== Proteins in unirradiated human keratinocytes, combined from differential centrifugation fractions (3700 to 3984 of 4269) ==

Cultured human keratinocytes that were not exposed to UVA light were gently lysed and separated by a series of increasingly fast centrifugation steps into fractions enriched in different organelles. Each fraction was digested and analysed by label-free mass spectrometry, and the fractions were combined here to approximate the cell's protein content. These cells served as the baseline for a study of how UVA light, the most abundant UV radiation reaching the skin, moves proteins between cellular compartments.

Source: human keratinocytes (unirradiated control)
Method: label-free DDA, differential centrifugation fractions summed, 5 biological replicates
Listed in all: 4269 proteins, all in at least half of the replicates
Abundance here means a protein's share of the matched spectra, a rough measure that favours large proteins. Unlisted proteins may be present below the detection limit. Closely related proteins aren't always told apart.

3700. MCUB | 9.8 ppm
3701. WDR36 | 9.8 ppm
3702. DPH5 | 9.8 ppm
3703. NFXL1 | 9.8 ppm
3704. COG8 | 9.8 ppm
3705. CHMP2B | 9.8 ppm
3706. EMC4 | 9.8 ppm
3707. CD74 | 9.8 ppm
3708. COG6 | 9.8 ppm
3709. ATP13A1 | 9.7 ppm
3710. PHF14 | 9.7 ppm
3711. DIS3L2 | 9.7 ppm
3712. BICRAL | 9.7 ppm
3713. ZNF687 | 9.7 ppm
3714. YTHDC1 | 9.7 ppm
3715. ZMYND8 | 9.7 ppm
3716. WDR26 | 9.7 ppm
3717. FAM111A | 9.7 ppm
3718. CCDC137 | 9.7 ppm
3719. CFDP1 | 9.7 ppm
3720. PCF11 | 9.7 ppm
3721. TRIM24/TRIM33 | 9.6 ppm
3722. SYTL2 | 9.6 ppm
3723. OSBPL9 | 9.6 ppm
3724. SUGP1 | 9.6 ppm
3725. CUSTOS | 9.6 ppm
3726. GNA15 | 9.6 ppm
3727. EGLN1/EGLN3 | 9.6 ppm
3728. RCOR1 | 9.6 ppm
3729. C8orf33 | 9.5 ppm
3730. ERCC6L | 9.4 ppm
3731. IDI1/IDI2 | 8.7 ppm
3732. FASTKD5 | 8.7 ppm
3733. NUF2 | 8.7 ppm
3734. BIRC6 | 8.7 ppm
3735. NUDT1 | 8.7 ppm
3736. FANCI | 8.7 ppm
3737. RRP8 | 8.6 ppm
3738. CHD3 | 8.6 ppm
3739. NF1 | 8.6 ppm
3740. PELO | 8.6 ppm
3741. CXADR | 8.6 ppm
3742. AP1S2 | 8.6 ppm
3743. TMEM63B | 8.6 ppm
3744. PAK4/PAK5 | 8.6 ppm
3745. PPP4R2 | 8.6 ppm
3746. TBC1D4/TBC1D1 | 8.6 ppm
3747. AK3 | 8.5 ppm
3748. FBP2 | 8.5 ppm
3749. ERCC5 | 8.5 ppm
3750. PPP1R21 | 8.5 ppm
3751. NKIRAS2 | 8.5 ppm
3752. CWF19L2 | 8.5 ppm
3753. VEZF1 | 8.5 ppm
3754. DDX41 | 8.5 ppm
3755. SLC4A1AP | 8.5 ppm
3756. IRAK4 | 8.5 ppm
3757. USP28 | 8.5 ppm
3758. GPATCH8 | 8.5 ppm
3759. SYF2 | 8.5 ppm
3760. BLOC1S1 | 8.5 ppm
3761. BCL9L | 8.5 ppm
3762. TRPM4 | 8.4 ppm
3763. ERGIC3 | 8.4 ppm
3764. CHTF18 | 8.4 ppm
3765. NCOR2 | 8.4 ppm
3766. NOL11 | 8.4 ppm
3767. KLC4 | 8.4 ppm
3768. RPP25L | 8.4 ppm
3769. RTN4IP1 | 8.4 ppm
3770. TEX264 | 8.4 ppm
3771. SMARCD3/SMARCD2/SMARCD1 | 8.4 ppm
3772. MPHOSPH8 | 8.4 ppm
3773. EPB41 | 8.4 ppm
3774. CRAT | 8.3 ppm
3775. POLB | 8.3 ppm
3776. MAFF | 8.3 ppm
3777. SULT1A3/SULT1A4/SULT1A1/… | 8.3 ppm
3778. SCAF1 | 8.3 ppm
3779. DNASE2 | 8.3 ppm
3780. AP1S3 | 8.3 ppm
3781. UBR5 | 8.3 ppm
3782. INPP5A | 8.3 ppm
3783. BPHL | 8.3 ppm
3784. PLEK2 | 8.3 ppm
3785. MTSS2 | 8.3 ppm
3786. RABIF | 8.3 ppm
3787. CKB | 8.3 ppm
3788. ASAP1 | 8.3 ppm
3789. FMNL2 | 8.3 ppm
3790. SIRT3 | 8.3 ppm
3791. UQCR10 | 8.3 ppm
3792. NMRK1 | 8.3 ppm
3793. SIGIRR | 8.3 ppm
3794. TACC1 | 8.3 ppm
3795. BCKDHB | 8.3 ppm
3796. PPP1R11 | 8.3 ppm
3797. TAOK2 | 8.3 ppm
3798. TP53BP2 | 8.3 ppm
3799. LRRC8E | 8.3 ppm
3800. PHLDB1 | 8.3 ppm
3801. FNTA | 8.3 ppm
3802. DMAC2 | 8.3 ppm
3803. GLB1 | 8.3 ppm
3804. WASHC5 | 8.3 ppm
3805. DLGAP4 | 8.2 ppm
3806. ARHGEF12 | 8.2 ppm
3807. COA1 | 8.2 ppm
3808. IRGQ | 8.2 ppm
3809. FAM136A | 8.2 ppm
3810. PGM2L1 | 8.2 ppm
3811. DCTN4 | 8.2 ppm
3812. MTFR1 | 8.2 ppm
3813. MTUS2 | 8.2 ppm
3814. PIGG | 8.2 ppm
3815. PPHLN1 | 8.2 ppm
3816. THOC2 | 8.2 ppm
3817. HARS2 | 8.2 ppm
3818. RNASEH2B | 8.2 ppm
3819. PLEKHA1 | 8.2 ppm
3820. RAB3D/RAB3A | 8.2 ppm
3821. COL4A2 | 8.2 ppm
3822. NCOR1 | 8.2 ppm
3823. RFX5 | 8.1 ppm
3824. MYH16 | 8.1 ppm
3825. HEXA | 8.1 ppm
3826. PHAX | 8.1 ppm
3827. BCL10 | 8.1 ppm
3828. SP1 | 8.1 ppm
3829. PEPD | 8.1 ppm
3830. TOP3B | 8.1 ppm
3831. TMCC3 | 8.1 ppm
3832. PRPF38B | 8.1 ppm
3833. SELENOS | 8.1 ppm
3834. GALK1 | 8.1 ppm
3835. SLU7 | 8.1 ppm
3836. SCO2 | 8.1 ppm
3837. POLR2L | 8.1 ppm
3838. SEC22A | 8.1 ppm
3839. SCD | 8.1 ppm
3840. QRICH1 | 8.1 ppm
3841. SDSL | 8.1 ppm
3842. NMNAT1 | 8.1 ppm
3843. DNAJB4 | 8.1 ppm
3844. GPAA1 | 8.1 ppm
3845. PSMG4 | 8.1 ppm
3846. MRPS2 | 8.1 ppm
3847. IGSF8 | 8 ppm
3848. DNAJB2 | 8 ppm
3849. IFI30 | 8 ppm
3850. CLPTM1 | 8 ppm
3851. GSDMD | 8 ppm
3852. ABCC5 | 8 ppm
3853. PPP1R10 | 8 ppm
3854. PBXIP1 | 8 ppm
3855. RIOK1 | 8 ppm
3856. RUNX1 | 8 ppm
3857. ATAD2 | 8 ppm
3858. ABCG2 | 7.9 ppm
3859. SCAF8 | 7.9 ppm
3860. SYTL4 | 7.9 ppm
3861. TTF2 | 7 ppm
3862. NAA30 | 7 ppm
3863. KIF2C | 7 ppm
3864. UGT8 | 7 ppm
3865. GMIP | 7 ppm
3866. KNSTRN | 7 ppm
3867. SPAG5 | 7 ppm
3868. KIF14 | 6.9 ppm
3869. TRABD | 6.9 ppm
3870. PI4KA | 6.9 ppm
3871. ADAP1 | 6.9 ppm
3872. NUP42 | 6.9 ppm
3873. CASP3 | 6.9 ppm
3874. COMMD8 | 6.9 ppm
3875. JUND | 6.9 ppm
3876. PRIM2 | 6.9 ppm
3877. ARHGAP12 | 6.9 ppm
3878. IKBKB | 6.9 ppm
3879. NT5C | 6.9 ppm
3880. PRIM1 | 6.9 ppm
3881. CLIC3 | 6.9 ppm
3882. KIF7/KIF21A | 6.9 ppm
3883. ERAL1 | 6.9 ppm
3884. NAPG | 6.8 ppm
3885. TUBB4A | 6.8 ppm
3886. RABGAP1L | 6.8 ppm
3887. IMP3 | 6.8 ppm
3888. NEBL | 6.8 ppm
3889. DGLUCY | 6.8 ppm
3890. MRPL30 | 6.8 ppm
3891. NAT1 | 6.8 ppm
3892. AIFM2 | 6.8 ppm
3893. COX17 | 6.8 ppm
3894. TAMM41 | 6.8 ppm
3895. AKAP8L | 6.8 ppm
3896. PRC1 | 6.8 ppm
3897. KIF3A | 6.8 ppm
3898. TPMT | 6.8 ppm
3899. RIOX2 | 6.8 ppm
3900. GCDH | 6.7 ppm
3901. TMEM63A | 6.7 ppm
3902. GOLM2 | 6.7 ppm
3903. CTBP2 | 6.7 ppm
3904. RRAGC/RRAGD | 6.7 ppm
3905. NSRP1 | 6.7 ppm
3906. RILP | 6.7 ppm
3907. TATDN1 | 6.7 ppm
3908. FADD | 6.7 ppm
3909. OTULIN | 6.7 ppm
3910. UIMC1 | 6.7 ppm
3911. GIT2 | 6.7 ppm
3912. TRMT5 | 6.7 ppm
3913. TYK2 | 6.7 ppm
3914. POLR2I | 6.7 ppm
3915. AATF | 6.7 ppm
3916. ABCC10 | 6.7 ppm
3917. RANGRF | 6.7 ppm
3918. REEP6 | 6.7 ppm
3919. SLC29A3 | 6.7 ppm
3920. CTSS | 6.7 ppm
3921. STX17 | 6.6 ppm
3922. ATP11C | 6.6 ppm
3923. TAF4 | 6.6 ppm
3924. PPP2R5A | 6.6 ppm
3925. VPS41 | 6.6 ppm
3926. MDN1 | 6.6 ppm
3927. RNF214 | 6.6 ppm
3928. MTM1 | 6.6 ppm
3929. ZBTB7B | 6.6 ppm
3930. MCL1 | 6.6 ppm
3931. WASH3P/WASH2P/WASH6P | 6.6 ppm
3932. RRAGB/RRAGA | 6.6 ppm
3933. CZIB | 6.6 ppm
3934. ACSS2 | 6.6 ppm
3935. OVCA2 | 6.6 ppm
3936. MBD2 | 6.6 ppm
3937. CAV2 | 6.6 ppm
3938. SS18 | 6.6 ppm
3939. MRPL20 | 6.6 ppm
3940. SAMD9L | 6.6 ppm
3941. FYTTD1 | 6.6 ppm
3942. GPR107 | 6.6 ppm
3943. MOB4 | 6.6 ppm
3944. UAP1L1 | 6.6 ppm
3945. RPRD2 | 6.6 ppm
3946. WIZ | 6.6 ppm
3947. NAV1 | 6.6 ppm
3948. ZNF316 | 6.5 ppm
3949. GPRC5C | 6.5 ppm
3950. RSRC2 | 6.5 ppm
3951. STK4 | 6.5 ppm
3952. STX10 | 6.5 ppm
3953. FAHD2B/FAHD2A | 6.5 ppm
3954. TRAPPC8 | 6.5 ppm
3955. PEX6 | 6.5 ppm
3956. PPP4C | 6.5 ppm
3957. GNL3L | 6.5 ppm
3958. RNASEL | 6.5 ppm
3959. MCAT | 6.5 ppm
3960. GPATCH4 | 6.5 ppm
3961. GPN1 | 6.5 ppm
3962. STARD10 | 6.5 ppm
3963. MUC16 | 6.5 ppm
3964. MAPK13 | 6.5 ppm
3965. DCUN1D5 | 6.5 ppm
3966. PBRM1 | 6.5 ppm
3967. RAB32 | 6.5 ppm
3968. ZNF385A | 6.5 ppm
3969. CCDC85C | 6.5 ppm
3970. MOSPD2 | 6.5 ppm
3971. EARS2 | 6.5 ppm
3972. MAB21L4 | 6.5 ppm
3973. CDH5 | 6.5 ppm
3974. C1D | 6.5 ppm
3975. PANK2 | 6.5 ppm
3976. OGFOD1 | 6.4 ppm
3977. RIGI | 6.4 ppm
3978. GATD1 | 6.4 ppm
3979. NCK2 | 6.4 ppm
3980. SRA1 | 6.4 ppm
3981. ITSN2 | 6.4 ppm
3982. QSOX2 | 6.4 ppm
3983. THOC7 | 6.4 ppm
3984. NABP2 | 6.4 ppm